## Carbon starvation versus carbon-sufficient growth in whole Arabidopsis thaliana atg5 autophagy mutant plants (rows 1–212 of 1916)

Whole Arabidopsis thaliana plants lacking ATG5, which cannot carry out canonical autophagy, were deprived of carbon and compared with mutant plants given a normal carbon supply. Comparing this response with that of wild-type plants indicates which starvation responses depend on autophagy.

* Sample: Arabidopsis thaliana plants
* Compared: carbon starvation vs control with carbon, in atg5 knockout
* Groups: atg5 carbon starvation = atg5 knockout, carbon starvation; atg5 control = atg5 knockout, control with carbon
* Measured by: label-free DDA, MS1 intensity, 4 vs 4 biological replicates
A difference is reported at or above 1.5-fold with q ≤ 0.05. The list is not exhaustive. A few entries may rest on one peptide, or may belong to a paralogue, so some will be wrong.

Of 4743 proteins compared, 771 were higher and 1145 lower in “atg5 carbon starvation” than in “atg5 control”.

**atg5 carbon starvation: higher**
gene	protein	fold change	same direction in
BCB	Blue copper protein	200x	4/4
At1g80160	glyoxylase I 7	190x	4/4
MGL	Methionine gamma-lyase	140x	4/4
TPS11	Probable alpha,alpha-trehalose-phosphate synthase [UDP-forming] 11	130x	4/4
BGAL4	Beta-galactosidase 4	100x	4/4
XTH23	Probable xyloglucan endotransglucosylase/hydrolase protein 23	88x	4/4
At2g32150	XMP-specific phosphatase	79x	4/4
NIT2	Nitrilase 2	63x	4/4
PXG3	Probable peroxygenase 3	62x	4/4
AGT3	Alanine--glyoxylate aminotransferase 2 homolog 2, mitochondrial	45x	4/4
DIN4	2-oxoisovalerate dehydrogenase subunit beta 2, mitochondrial	37x	4/4
ATG8H	Autophagy-related protein 8h	35x	4/4
HOL2	Probable thiol methyltransferase 1	33x	4/4
ACBP3	Acyl-CoA-binding domain-containing protein 3	32x	4/4
GLYI4	Glyoxylase I 4	32x	4/4
AMC9	Metacaspase-9	26x	4/4
BCAT2	Branched-chain-amino-acid aminotransferase 2, chloroplastic	26x	4/4
At3g59480	Probable fructokinase-4	25x	4/4
STP1	Sugar transport protein 1	25x	4/4
HGO	Homogentisate 1,2-dioxygenase	21x	4/4
BGLU30	Beta-glucosidase 30	20x	4/4
RPS17D	Small ribosomal subunit protein eS17w	19x	4/4
GH3.5	Indole-3-acetic acid-amido synthetase GH3.5	19x	4/4
THA1	Low-specificity L-threonine aldolase 1	19x	4/4
XTH24	Xyloglucan endotransglucosylase/hydrolase protein 24	18x	4/4
STR15	Rhodanese-like domain-containing protein 15, chloroplastic	18x	4/4
At3g15450	Aluminum induced protein with YGL and LRDR motifs	17x	4/4
NSP5	Thiohydroximate-O-sulfate sulfur/sulfate-lyase (nitrile-forming) NSP5	17x	4/4
At1g26320	Zinc-binding dehydrogenase family protein	15x	4/4
MSD2	Superoxide dismutase [Mn] 2, mitochondrial	15x	4/4
HSPRO2	Nematode resistance protein-like HSPRO2	15x	4/4
At5g07080	HXXXD-type acyl-transferase family protein	15x	4/4
At1g12010	1-aminocyclopropane-1-carboxylate oxidase 3	15x	4/4
BGAL1	Beta-galactosidase 1	14x	4/4
RFS2	Probable galactinol--sucrose galactosyltransferase 2	14x	4/4
BGLU46	Beta-glucosidase 46	13x	4/4
BGAL2	Beta-galactosidase 2	13x	4/4
IVD	Isovaleryl-CoA dehydrogenase, mitochondrial	12x	4/4
TPS8	Probable alpha,alpha-trehalose-phosphate synthase [UDP-forming] 8	12x	4/4
At1g27150	T7N9.21	11x	4/4
MCCA	Methylcrotonoyl-CoA carboxylase subunit alpha, mitochondrial	11x	4/4
KOC1	Protein KINASE OF THE OUTER CHLOROPLAST MEMBRANE 1	11x	4/4
ASN1	Asparagine synthetase [glutamine-hydrolyzing] 1	10x	4/4
RFS6	Probable galactinol--sucrose galactosyltransferase 6	10x	4/4
ETFQO	Electron transfer flavoprotein-ubiquinone oxidoreductase, mitochondrial	9.9x	4/4
At1g21400	2-oxoisovalerate dehydrogenase subunit alpha 1, mitochondrial	9.8x	4/4
EXLA1	Expansin-like A1	9.6x	4/4
APRR3	Two-component response regulator-like APRR3	9.4x	4/4
GAT1_2.1	Putative glutamine amidotransferase GAT1_2.1	9.4x	4/4
At3g10020	HYPOXIA RESPONSE UNKNOWN PROTEIN 26	9.4x	4/4
At4g32870	At4g32870	9.3x	4/4
XRN4	5'-3' exoribonuclease 4	9.1x	4/4
BCE2	Lipoamide acyltransferase component of branched-chain alpha-keto acid dehydrogenase complex, mitochondrial	9.1x	4/4

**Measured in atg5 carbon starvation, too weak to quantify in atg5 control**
gene	name	replicates detected
VPS18	Vacuolar sorting protein 18	4/4
CAD8	Cinnamyl alcohol dehydrogenase 8	4/4
GSTF3	Glutathione S-transferase F3	4/4
MES9	Methylesterase 9	4/4
At1g47640	BOS complex subunit TMEM147	4/4
SRK2C	Serine/threonine-protein kinase SRK2C	4/4
PXG4	Probable peroxygenase 4	4/4
EXL4	Protein EXORDIUM-like 4	4/4
POX1	Proline dehydrogenase 1, mitochondrial	4/4
MES16	pFDCC methylesterase MES16	4/4
BCDH BETA1	2-oxoisovalerate dehydrogenase subunit beta 1, mitochondrial	4/4
At3g14780	Callose synthase	4/4
At5g23840	MD-2-related lipid-recognition domain-containing protein	4/4
PAE5	Pectin acetylesterase 5	4/4
At4g17085	Membrane lipoprotein	4/4
GLCAK2	Probable glucuronokinase 2	4/4
PER47	Peroxidase 47	4/4
PER62	Peroxidase 62	4/4
ATG101	Autophagy-related protein 101	4/4
NIK2	Protein NSP-INTERACTING KINASE 2	4/4
PUB24	E3 ubiquitin-protein ligase PUB24	4/4
UGT76E4	UDP-glycosyltransferase 76E4	4/4
JMJ21	Lysine-specific demethylase JMJ21	4/4
FTB	Protein farnesyltransferase subunit beta	4/4
HTD1	Protein HEAT STRESS TOLERANT DWD 1	4/4
At5g43580	UNUSUAL SERINE PROTEASE INHIBITOR	4/4
DOG1	Protein DELAY OF GERMINATION 1	4/4
CuAOgamma2	Amine oxidase [copper-containing] gamma 2	4/4
INVD	Probable alkaline/neutral invertase D	4/4
MKK6	Mitogen-activated protein kinase kinase 6	4/4
PPH	Pheophytinase, chloroplastic	4/4
AT5G50460.1		4/4
SAC8	Phosphoinositide phosphatase SAC8	4/4
PLP2	Patatin-like protein 2	4/4
TRE1	Trehalase	4/4
VPS28-1	Vacuolar protein sorting-associated protein 28 homolog 1	4/4
At1g03400	1-aminocyclopropane-1-carboxylate oxidase homolog 4	4/4
HTR4	Histone H3.3	4/4
SUVR2	Probable inactive histone-lysine N-methyltransferase SUVR2	4/4
At2g14835	Expressed protein	4/4
RABA2D	Ras-related protein RABA2d	4/4
At3g63260	non-specific serine/threonine protein kinase	4/4
NYC1	Probable chlorophyll(ide) b reductase NYC1, chloroplastic	4/4
At1g10140	At1g10140	4/4
SOT15	Cytosolic sulfotransferase 15	4/4
ATG18H	Autophagy-related protein 18h	4/4
UGT85A4	UDP-glycosyltransferase 85A4	4/4
At3g45740	Hydrolase family protein / HAD-superfamily protein	4/4
CXE15	Strigolactones hydrolase CXE15	4/4
At3g51750	Uncharacterized protein	4/4
At4g31830	(thale cress) hypothetical protein	4/4
PER10	Peroxidase 10	4/4

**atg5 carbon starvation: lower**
gene	protein	fold change	same direction in
At2g13440	Glucose-inhibited division family A protein	160x	3/3
SDC	Serine decarboxylase	110x	4/4
AT1G70200.1	HIGH PHOTOSYNTHETIC EFFICIENCY 1	72x	3/3
PUMPKIN	Uridylate kinase PUMPKIN, chloroplastic	66x	4/4
DIR14	Dirigent protein 14	54x	4/4
At5g38660	ACCLIMATION OF PHOTOSYNTHESIS TO ENVIRONMENT	46x	2/2
IPMS2	2-isopropylmalate synthase 2, chloroplastic	45x	3/3
GUN4	Tetrapyrrole-binding protein, chloroplastic	42x	2/2
At1g75460	ATP-dependent protease La (LON) domain protein	40x	3/3
SBT1.5	Subtilisin-like protease SBT1.5	39x	3/3
CESA3	Cellulose synthase A catalytic subunit 3 [UDP-forming]	38x	4/4
RP1	Pyruvate, phosphate dikinase regulatory protein 1, chloroplastic	38x	3/3
S-ACP-DES6	Stearoyl-[acyl-carrier-protein] 9-desaturase 6, chloroplastic	35x	4/4
MSRB9	Peptide methionine sulfoxide reductase B9	35x	4/4
SVR3	Putative elongation factor TypA-like SVR3, chloroplastic	32x	4/4
At3g19430	Late embryogenesis abundant protein-related / LEA protein-like protein	30x	4/4
SBT1.8	Subtilisin-like protease SBT1.8	30x	4/4
At2g37990	Ribosome biogenesis regulatory protein homolog	24x	3/3
CEQORH	Chloroplast envelope quinone oxidoreductase homolog	23x	3/3
THI1	Thiamine thiazole synthase, chloroplastic	23x	4/4
CER26	Protein ECERIFERUM 26	23x	4/4
APR2	5'-adenylylsulfate reductase 2, chloroplastic	21x	2/2
RPS29A	Small ribosomal subunit protein uS14z/uS14y/uS14x	20x	4/4
At3g50190	Transmembrane protein, putative (DUF247)	19x	4/4
At3g25150	AT3g25150/MJL12_9	19x	4/4
PEX19-1	Peroxisome biogenesis protein 19-1	19x	4/4
TSO2	Ribonucleoside-diphosphate reductase small chain C	19x	2/2
RH3	DEAD-box ATP-dependent RNA helicase 3, chloroplastic	18x	4/4
At3g18390	embryo defective 1865	17x	4/4
PRDA1	Protein PEP-RELATED DEVELOPMENT ARRESTED 1, chloroplastic	17x	4/4
PSBR	Photosystem II 10 kDa polypeptide, chloroplastic	16x	3/3
At4g36390	CDK5RAP1-like protein	16x	4/4
SUC1	Sucrose transport protein SUC1	16x	4/4
ISA1	Isoamylase 1, chloroplastic	16x	4/4
PAL1	Phenylalanine ammonia-lyase 1	16x	4/4
CHS	Chalcone synthase	16x	4/4
AK2	Aspartokinase 2, chloroplastic	15x	4/4
At5g64180	Tropomyosin	15x	4/4
At3g12080	embryo defective 2738	15x	4/4
At2g07020	RING-type E3 ubiquitin transferase	15x	4/4
FDC1	Ferredoxin C 1, chloroplastic	15x	4/4
AT3G49990.1		14x	4/4
MCM4	DNA replication licensing factor MCM4	14x	4/4
APR1	5'-adenylylsulfate reductase 1, chloroplastic	14x	2/2
AT3G13740.3		13x	3/3
At1g14710	(thale cress) hypothetical protein	13x	4/4
PIFI	Protein POST-ILLUMINATION CHLOROPHYLL FLUORESCENCE INCREASE, chloroplastic	13x	3/3
ALB4	ALBINO3-like protein 1, chloroplastic	13x	3/3
PCMP-H35	Putative pentatricopeptide repeat-containing protein At5g09950	13x	2/2
NAA10	N-terminal acetyltransferase A complex catalytic subunit NAA10	13x	2/2
NOP5-2	Probable nucleolar protein 5-2	13x	4/4
PAP1	Probable plastid-lipid-associated protein 1, chloroplastic	13x	4/4
AT1G09810.1	evolutionarily conserved C-terminal region 11	13x	4/4

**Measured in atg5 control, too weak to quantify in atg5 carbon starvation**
gene name	protein name	replicates detected
IPS3	Probable inositol 3-phosphate synthase isozyme 3	4/4
RBP47C'	Polyadenylate-binding protein RBP47C'	4/4
At5g41740	Disease resistance like protein	4/4
AT2G18740.1	PORCUPINE, Sm protein E1	4/4
FTSH2	ATP-dependent zinc metalloprotease FTSH 2, chloroplastic	4/4
LARP1A	La-related protein 1A	4/4
At1g13730	At1g13730	4/4
At5g59680	Probable LRR receptor-like serine/threonine-protein kinase At5g59680	4/4
rpoC1	DNA-directed RNA polymerase subunit beta'	4/4
At3g18430	Calcineurin b subunit (Protein phosphatase 2b regulatory subunit)-like protein	4/4
BAG4	BAG family molecular chaperone regulator 4	4/4
GASA4	Gibberellin-regulated protein 4	4/4
At5g65840	Thioredoxin superfamily protein	4/4
PER42	Peroxidase 42	4/4
LIL3.1	Light-harvesting complex-like protein 3 isotype 1, chloroplastic	4/4
KLCR1	Protein KINESIN LIGHT CHAIN-RELATED 1	4/4
At5g03905	Iron-sulfur assembly protein IscA-like 2, mitochondrial	4/4
At1g04800	At1g04800	4/4
At1g03250	R3H domain protein	4/4
CM1	Chorismate mutase 1, chloroplastic	4/4
MRL7L	Thioredoxin-like fold domain-containing protein MRL7L, chloroplastic	4/4
At1g14345	NAD(P)-linked oxidoreductase superfamily protein	4/4
NAGS2	Probable amino-acid acetyltransferase NAGS2, chloroplastic	4/4
At2g12400	Uncharacterized protein At2g12400	4/4
At1g36320	Uncharacterized protein	4/4
ndhM	NAD(P)H-quinone oxidoreductase subunit M, chloroplastic	4/4
KCS4	3-ketoacyl-CoA synthase 4	4/4
PHT1-1	Inorganic phosphate transporter 1-1	4/4
FAD7	sn-2 acyl-lipid omega-3 desaturase (ferredoxin), chloroplastic	4/4
THA8	Protein THYLAKOID ASSEMBLY 8, chloroplastic	4/4
At3g04820	Pseudouridine synthase family protein	4/4
At4g21660	Spliceosome associated protein-like	4/4
FDH	3-ketoacyl-CoA synthase 10	4/4
NSN1	Guanine nucleotide-binding protein-like NSN1	4/4
AT4G14000.1		4/4
At1g14205	Ribosomal L18p/L5e family protein	4/4
PYRR	Riboflavin biosynthesis protein PYRR, chloroplastic	4/4
PES	Pescadillo homolog	4/4
PPD3	PsbP domain-containing protein 3, chloroplastic	4/4
SAG21	Protein SENESCENCE-ASSOCIATED GENE 21, mitochondrial	4/4
DYW7	Pentatricopeptide repeat-containing protein At1g19720	4/4
RNS2	Ribonuclease 2	4/4
SWEET11	Bidirectional sugar transporter SWEET11	4/4
CLSC5	Probable methyltransferase At1g29790	4/4
At5g56900	Zinc finger CCCH domain-containing protein 64	4/4
ARR9	Two-component response regulator ARR9	4/4
LCY1	Lycopene beta cyclase, chloroplastic	4/4
AT5G57960.1		4/4
At5g06220	Uncharacterized protein At5g06220	4/4
SK2	Shikimate kinase 2, chloroplastic	4/4
TNO1	Trans-Golgi network-localized SYP41-interacting protein 1	4/4
At5g38640	Translation initiation factor eIF2B subunit delta	4/4
At1g01730	T1N6.14 protein	4/4
At2g07360	TPLATE-associated SH3 domain containing protein	4/4

Amino acid catabolic enzymes typical of sugar starvation rise, including methionine gamma-lyase (140-fold), DIN4 (37-fold) and BCAT2 (26-fold), as does trehalose-6-phosphate synthase-like TPS11. ATG8h rises about 35-fold, which fits with ATG8 being induced by starvation but not consumed through autophagy in this mutant. This comparison is within the mutant only, so it does not by itself show which changes depend on autophagy.